crtac1a – Cartilage acidic protein 1a, Danio rerio

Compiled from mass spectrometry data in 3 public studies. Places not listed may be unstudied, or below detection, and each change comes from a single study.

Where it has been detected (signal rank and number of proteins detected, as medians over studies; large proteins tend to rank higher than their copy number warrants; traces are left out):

- gastrointestinal tract — no. 360 of 1700 (1 study)
- atrium — no. 3500 of 5300 (1 study)
- larval trunk — no. 4300 of 6800 (1 study)